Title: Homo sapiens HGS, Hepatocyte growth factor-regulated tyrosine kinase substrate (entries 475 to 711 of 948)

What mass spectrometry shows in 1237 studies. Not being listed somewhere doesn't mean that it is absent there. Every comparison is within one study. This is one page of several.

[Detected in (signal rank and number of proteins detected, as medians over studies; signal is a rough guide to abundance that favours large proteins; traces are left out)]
* skin tumor; rank 2100 of 6500 (1 study)
* HPAF-II cells; rank 1600 of 3800 (2 studies, 1500 to 1600)
* thyroid gland; rank 1600 of 4100 (2 studies, 1300 to 2000)
* epithelium overlying fibroblastic foci; rank 1300 of 2500 (1 study)
* HD-MB03 cells; rank 1700 of 4300 (2 studies, 1300 to 2100)
* Purkinje cells; rank 1500 of 3400 (1 study)
* OCI-AML3 cells; rank 1900 of 5200 (2 studies)
* HepG2 cells; rank 2000 of 5800 (21 studies, middle half 1600 to 2200)
* skeletal muscle myotubes; rank 1500 of 3400 (2 studies, 1400 to 1700)
* GP2d cells; rank 2000 of 6200 (1 study)
* KM12C cells; rank 2100 of 6800 (1 study)
* brain organoids (Homo sapiens with Oropouche virus); rank 1900 of 5200 (1 study)
* cardiac fibroblasts; rank 1500 of 3200 (2 studies, 1300 to 1700)
* pancreas; rank 1800 of 4500 (5 studies, 1200 to 2500)
* SW1463 cells; rank 2400 of 8600 (1 study)
* placental villi; rank 1500 of 3200 (1 study)
* MelJuSo cells; rank 1900 of 5000 (2 studies, 1400 to 2400)
* NCI-H1975 cells; rank 2000 of 5500 (2 studies, 1900 to 2000)
* PLB-985 cells; rank 2000 of 5900 (1 study)
* mammary xenograft tumor (Homo sapiens with Mus musculus); rank 2400 of 8100 (1 study)
* colon submucosa/wall; rank 1400 of 3000 (1 study)
* iPSC-derived podocytes; rank 1500 of 3400 (1 study)
* PNT1A cells; rank 1900 of 5300 (1 study)
* cultured breast cell line; rank 2200 of 6900 (1 study)
* brainstem; rank 1700 of 4000 (1 study)
* PL-21 cells; rank 2000 of 5700 (1 study)
* trophectoderm-like cells; rank 2500 of 8600 (1 study)
* stem cell-derived islets; rank 1800 of 4700 (1 study)
* olfactory bulb; rank 1500 of 3000 (2 studies, 1100 to 1800)
* oocytes; rank 1200 of 1900 (1 study)
* pancreatic cancer cell lines; rank 1600 of 3500 (1 study)
* brainstem organoids; rank 1500 of 3000 (1 study)
* SD-1 cells; rank 2000 of 5700 (1 study)
* trophectoderm stem cells; rank 1500 of 3000 (1 study)
* MOLM-13 cells; rank 2300 of 7600 (2 studies, 2100 to 2600)
* iPSC-derived macrophages; rank 1800 of 4500 (4 studies, 860 to 2500)
* HGEK-16 gingival keratinocytes; rank 1500 of 3100 (1 study)
* ACH-3P cells; rank 1400 of 2600 (1 study)
* MDA-MB-468 cells; rank 2000 of 5600 (5 studies, 1200 to 3700)
* BE(2)-C cells; rank 2000 of 5400 (2 studies, 1700 to 2300)
* LNCaP cells; rank 2100 of 6000 (7 studies, 1200 to 2800)
* aortic smooth muscle cells; rank 2000 of 5300 (1 study)
* OCI-AML5 cells; rank 2100 of 5900 (1 study)
* Ramos cells; rank 2000 of 5500 (4 studies, 740 to 2300)
* H1944 cells; rank 1400 of 2700 (1 study)
* MV4-11 cells; rank 2200 of 6300 (6 studies, 1200 to 2400)
* prostate; rank 1900 of 4700 (2 studies, 1500 to 2300)
* LM3 cells; rank 2000 of 5300 (1 study)
* kidney tubules; rank 1900 of 5000 (1 study)
* ECRF24 cells; rank 1600 of 3300 (1 study)
* Huh1 cells; rank 2100 of 5900 (2 studies, 2000 to 2200)
* pheochromocytoma cells; rank 1700 of 3600 (1 study)
* DLD-1 cells; rank 1800 of 4200 (8 studies, middle half 1500 to 1900)
* monocytes; rank 1600 of 3400 (2 studies, 1600 to 1700)
* paraganglioma; rank 1600 of 3500 (1 study)
* iPSC-derived microglia; rank 2300 of 6700 (2 studies, 2100 to 2500)
* Caco-2 cells; rank 1900 of 4900 (6 studies, 1400 to 2800)
* dermis; rank 1400 of 2500 (2 studies, 1100 to 1700)
* transplanted colon organoids; rank 1900 of 4700 (1 study)
* skin; rank 1600 of 3400 (7 studies, 1200 to 2200)
* ML-2 cells; rank 2100 of 5800 (1 study)
* adrenal medulla; rank 1400 of 2400 (1 study)
* NCI-H660 cells; rank 2700 of 9500 (1 study)
* soleus muscle; rank 1900 of 4700 (2 studies, 1400 to 2500)
* alveolar type 2 epithelial cells; rank 1400 of 2600 (1 study)
* heart left ventricle; rank 2300 of 6800 (2 studies, 1600 to 3000)
* prostate tumor orthograft (Homo sapiens with Mus musculus); rank 1500 of 3000 (1 study)
* Caki-2 cells; rank 1600 of 3300 (1 study)
* dentate gyrus; rank 2000 of 4900 (1 study)
* VCaP cells; rank 2200 of 6300 (2 studies, 2200 to 2300)
* patient-derived tumoroids; rank 2300 of 6600 (1 study)
* femoral artery; rank 1700 of 3600 (1 study)
* cardiac organoids; rank 2100 of 5200 (2 studies)
* breast cell lines; rank 1400 of 2300 (1 study)
* macrophages; rank 1700 of 3600 (2 studies, 1500 to 1900)
* KG-1a cells; rank 2200 of 6000 (1 study)
* colon; rank 1900 of 4400 (5 studies, 1100 to 2900)
* LN-18 cells; rank 1400 of 2300 (1 study)
* ACHN cells; rank 1700 of 3400 (1 study)
* Huh7 cells (Homo sapiens with MERS coronavirus); rank 2400 of 6900 (1 study)
* RPMI-8226 cells; rank 2300 of 6200 (2 studies, 1600 to 2900)
* iPSC-derived cardiac cells; rank 2400 of 6800 (1 study)
* N/TERT-1 keratinocytes; rank 2400 of 6900 (1 study)
* T2 cells; rank 2000 of 4700 (1 study)
* hepatic progenitor cells; rank 1700 of 3400 (1 study)
* colorectal tumor; rank 2100 of 5100 (4 studies, 1800 to 4000)
* MUTZ-3 cells; rank 1900 of 4200 (1 study)
* nasal mucosa; rank 1800 of 4000 (1 study)
* ERα-CALUX cells; rank 2000 of 4700 (1 study)
* OMM2.5 cells; rank 1700 of 3400 (1 study)
* QBI-293 cells; rank 2400 of 7000 (1 study)
* MM.1S cells; rank 2200 of 5600 (8 studies, middle half 1700 to 2700)
* H1688 cells; rank 1400 of 2200 (1 study)
* PSN1 cells; rank 2800 of 8900 (1 study)
* carotid atherosclerotic plaque; rank 2000 of 4400 (1 study)
* induced regulatory T cells; rank 1700 of 3500 (1 study)
* craniopharyngioma; rank 1800 of 3600 (1 study)
* bronchoalveolar lavage fluid; rank 2000 of 4600 (1 study)
* T cells; rank 1900 of 4100 (4 studies, 1300 to 2000)
* lung tumor; rank 2000 of 4700 (5 studies, 1100 to 3000)
* T-REx-293 cells; rank 2500 of 7100 (2 studies, 1900 to 3100)
* peripheral blood AML blasts; rank 2200 of 5500 (1 study)
* SIG-M5 cells; rank 2300 of 5800 (1 study)
* OCI-AML2 cells; rank 2200 of 5200 (2 studies, 2000 to 2400)
* CuFi-5 cells; rank 1800 of 3700 (1 study)
* kidney organoids; rank 1900 of 3800 (2 studies, 1800 to 1900)
* LS174T cells; rank 2100 of 4700 (2 studies, 2000 to 2100)
* brown adipocytes; rank 1700 of 3100 (1 study)
* small airway; rank 1500 of 2600 (1 study)
* fibroblastic foci; rank 1600 of 2700 (1 study)
* THP-1 cells (Homo sapiens with Mycobacterium marinum); rank 1700 of 3100 (1 study)
* monocyte-derived mature dendritic cells; rank 1900 of 3900 (1 study)
* skull; rank 2000 of 4200 (2 studies, 1700 to 2300)
* internal thoracic artery endothelial cells; rank 1700 of 3000 (1 study)
* SU.86.86 cells; rank 2700 of 7900 (1 study)
* adipose-derived stem cells; rank 1700 of 3100 (1 study)
* infrarenal aorta; rank 1500 of 2300 (1 study)
* uterine fluid; rank 1500 of 2400 (1 study)
* Huh7 xenograft tumor (Homo sapiens with Mus musculus); rank 2000 of 4400 (1 study)
* cytotrophoblast progenitor cells; rank 1600 of 2900 (1 study)
* colon cancer cells; rank 2400 of 6100 (1 study)
* HGEK-16 gingival keratinocytes (Homo sapiens with Aggregatibacter aphrophilus with Aggregatibacter actinomycetemcomitans); rank 1800 of 3300 (1 study)
* SKM-1 cells; rank 2400 of 6000 (1 study)
* naive T cells; rank 2200 of 5400 (1 study)
* HSMM-C3 cells; rank 2000 of 4100 (1 study)
* SF188 cells; rank 1600 of 2800 (1 study)
* AML cells; rank 2400 of 6000 (3 studies, 1700 to 2700)
* NCI-H292 cells; rank 1400 of 2000 (1 study)
* NT2-D1 cells; rank 2100 of 4800 (1 study)
* lymphoma cell lines; rank 2900 of 9100 (1 study)
* NCI-H838 cells; rank 1700 of 3100 (1 study)
* kidney; rank 1800 of 3600 (6 studies, 920 to 2400)
* C-28/I2 cells; rank 1900 of 3800 (1 study)
* Caki-1 cells; rank 1800 of 3400 (1 study)
* diffuse intrinsic pontine glioma cells; rank 1600 of 2600 (1 study)
* EOL-1 cells; rank 2400 of 5900 (1 study)
* exocrine pancreas; rank 2400 of 5800 (2 studies, 1500 to 3300)
* sputum; rank 1600 of 2600 (1 study)
* tonsil; rank 2200 of 5000 (1 study)
* hepatocyte-like cells; rank 1800 of 3300 (1 study)
* SQ20B cells; rank 1800 of 3200 (1 study)
* OMM2.3 cells; rank 1800 of 3300 (1 study)
* A431/CCKBR cells; rank 1900 of 3500 (1 study)
* HepAD38 cells; rank 2100 of 4400 (1 study)
* peripheral blood leukemia cells; rank 2400 of 5600 (3 studies, 2200 to 2800)
* H1792 cells; rank 1700 of 2900 (1 study)
* CD8+ CAR-T cells; rank 2500 of 6400 (1 study)
* ascending colon; rank 1500 of 2300 (1 study)
* activated CD4+ T cells; rank 1900 of 3400 (1 study)
* 143B cells; rank 2100 of 4500 (1 study)
* KYSE-270 cells; rank 2900 of 8300 (1 study)
* stem cell-derived cerebral organoids; rank 2400 of 5600 (1 study)
* MO3.13 cells; rank 1800 of 3200 (1 study)
* HFFF-TERT fibroblasts (Homo sapiens with human cytomegalovirus); rank 2400 of 5800 (1 study)
* thymus; rank 1800 of 3100 (1 study)
* PC-3 and PC-3M cells; rank 1600 of 2600 (1 study)
* low-density neutrophils; rank 1800 of 3200 (1 study)
* pelvis bone marrow; rank 2400 of 5500 (1 study)
* sperm; rank 2300 of 5000 (5 studies, 940 to 3200)
* muscle-tendon tissue; rank 1800 of 3000 (1 study)
* skull bone marrow; rank 2100 of 4300 (1 study)
* memory T cells; rank 2400 of 5500 (1 study)
* umbilical cord blood; rank 1500 of 2200 (1 study)
* HEK293T cells (Homo sapiens with Severe acute respiratory syndrome coronavirus 2); rank 2300 of 5200 (1 study)
* JSQ-3 cells; rank 1800 of 3300 (1 study)
* mature monocyte-derived dendritic cells; rank 2000 of 3800 (1 study)
* subcutaneous adipose tissue; rank 2300 of 4800 (2 studies, 2100 to 2400)
* vertebra bone marrow; rank 2400 of 5400 (1 study)
* leukemic stem/progenitor cells; rank 2900 of 7800 (1 study)
* meninges; rank 1700 of 2800 (2 studies, 1600 to 1900)
* placental villi (Homo sapiens with Zika virus); rank 1900 of 3200 (1 study)
* limbal epithelial stem cells; rank 2100 of 4100 (1 study)
* 22Rv1 cells; rank 2400 of 5200 (7 studies, 950 to 2500)
* pluripotent stem cells; rank 2500 of 5600 (1 study)
* stratum corneum; rank 2000 of 3500 (1 study)
* SW480 and SW620 cells; rank 2000 of 3700 (1 study)
* trigeminal ganglion; rank 1600 of 2300 (1 study)
* SCC61 cells; rank 1900 of 3300 (1 study)
* liver; rank 2300 of 4900 (13 studies, middle half 2100 to 2800)
* KM12 cells; rank 2500 of 5500 (2 studies, 2400 to 2600)
* monocyte-derived mature dendritic cells (Homo sapiens with Human alphaherpesvirus 2); rank 2100 of 3900 (1 study)
* colon mucosa; rank 2100 of 3700 (4 studies, 1500 to 2200)
* WPMY-1 cells; rank 1900 of 3100 (1 study)
* SUIT-2 cells; rank 1700 of 2500 (1 study)
* primary hepatocytes; rank 2500 of 5400 (2 studies, 2400 to 2600)
* MKN45 cells; rank 1700 of 2400 (1 study)
* HK-2 cells; rank 2300 of 4600 (2 studies, 2000 to 2600)
* NCI-H1650 cells; rank 2000 of 3300 (1 study)
* MOLT-16 cells; rank 2000 of 3400 (1 study)
* Hs 766T cells; rank 1800 of 2700 (1 study)
* RD cells (Homo sapiens with Enterovirus A71); rank 1700 of 2600 (1 study)
* AGS cells; rank 2500 of 5300 (3 studies, 2400 to 2700)
* visceral adipose tissue; rank 1700 of 2500 (1 study)
* epidermal keratinocytes; rank 2000 of 3400 (2 studies, 1900 to 2100)
* acute myeloid leukemia cells; rank 2300 of 4300 (1 study)
* mobilized peripheral blood CD34+ cells; rank 3200 of 8300 (1 study)
* MDA-MB-415 cells; rank 2200 of 4000 (1 study)
* monocyte-derived mature dendritic cells (Homo sapiens with Human alphaherpesvirus 1); rank 2200 of 3900 (1 study)
* left ventricle; rank 2500 of 5000 (5 studies, 1800 to 2900)
* myocardium; rank 2700 of 6000 (1 study)
* interventricular septum; rank 2600 of 5400 (1 study)
* NB4 cells; rank 2500 of 4900 (2 studies, 2300 to 2600)
* glioblastoma stem cells; rank 2100 of 3400 (1 study)
* SGBS preadipocytes; rank 1800 of 2600 (1 study)
* pelvis; rank 2600 of 5400 (1 study)
* ileum; rank 2100 of 3500 (1 study)
* jejunal mucosa; rank 2900 of 6400 (1 study)
* SK-N-BE(2)-C cells; rank 2400 of 4700 (1 study)
* bone marrow stromal stem cells; rank 2200 of 3700 (1 study)
* intestinal organoid monolayers (Homo sapiens with microbial community); rank 2900 of 6300 (1 study)
* iPSC-derived endothelial cells; rank 3000 of 6700 (1 study)
* AML blasts; rank 2700 of 5800 (2 studies, 2500 to 3000)
* endometrium; rank 2300 of 4000 (1 study)
* peripheral blood leukocytes; rank 2300 of 4100 (1 study)
* oral squamous cell carcinoma; rank 2400 of 4600 (1 study)
* CD4+ CAR-T cells; rank 2600 of 5100 (1 study)
* colorectal adenoma; rank 2600 of 5200 (2 studies, 2500 to 2800)
* mitral valve; rank 2000 of 3000 (1 study)
* mature monocyte-derived dendritic cells (Homo sapiens with human herpesvirus 2); rank 2300 of 3800 (1 study)
* hepatocytes; rank 2500 of 4500 (5 studies, 1900 to 3000)
* jejunal enterocytes; rank 2900 of 6200 (1 study)
* mature monocyte-derived dendritic cells (Homo sapiens with human herpesvirus 1); rank 2300 of 3800 (1 study)
* iPSC-derived cardiomyocyte differentiation culture; rank 2500 of 4400 (1 study)
* H4 cells; rank 2700 of 5100 (1 study)
* neuroepithelial stem cells; rank 2100 of 3200 (1 study)
* SCaBER cells; rank 2800 of 5400 (1 study)
* CD4+ T cells; rank 3300 of 7700 (2 studies, 2600 to 4100)
* urinary bladder; rank 2600 of 4600 (1 study)
* HMy2.C1R cells; rank 3300 of 7700 (1 study)
* CCRF-CEM cells; rank 2300 of 3600 (1 study)
* olfactory mucosa; rank 2200 of 3300 (1 study)
* germinal vesicle oocytes; rank 3000 of 6000 (1 study)
* pancreatic tumor epithelium; rank 2200 of 3200 (1 study)
* jejunal enteroids; rank 3200 of 6700 (1 study)
* HSB-2 cells; rank 2200 of 3300 (1 study)
* heart; rank 2600 of 4300 (2 studies, 2400 to 2700)
* SUP-T1 cells; rank 2200 of 3100 (1 study)